Cricetulus griseus Sulfide:quinone oxidoreductase, mitochondrial (I79_011888) [G3HMD2]

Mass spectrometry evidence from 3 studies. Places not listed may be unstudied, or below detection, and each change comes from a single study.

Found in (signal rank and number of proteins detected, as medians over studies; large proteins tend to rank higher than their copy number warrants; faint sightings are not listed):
• CHO-K1GS cells | #1600 of 4700 (1 study)
• CHO-K1 cells | #2000 of 5000 (2 studies, 1100 to 2800)

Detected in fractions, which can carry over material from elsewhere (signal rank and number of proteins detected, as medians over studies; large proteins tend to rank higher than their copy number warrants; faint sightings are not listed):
• CHO cells, subcellular fractions pooled | #800 of 4600 (1 study)